Mus musculus Nipal1, Magnesium transporter NIPA3

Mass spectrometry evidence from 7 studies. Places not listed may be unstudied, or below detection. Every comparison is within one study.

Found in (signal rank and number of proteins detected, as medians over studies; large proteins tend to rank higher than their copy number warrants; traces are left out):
• NIH-3T3 cells	rank 3800 of 6800 (1 study)
• pancreatic islets	rank 4500 of 8500 (2 studies, 3800 to 5200)
• colon epithelial cells	rank 4500 of 6800 (1 study)
• embryonic fibroblasts	rank 5300 of 8800 (1 study)

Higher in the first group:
• EpCAM+ colonic epithelial cells sorted from distal colon of C57BL/6 mice | C. rodentium-attached vs non-attached cells, CRM12 infection at 6 dpi | 1.5× (n=3)
• primary hepatocytes isolated from mouse liver, cultured | Lrrc58 siRNA A vs scramble siRNA | 1.4× (n=5)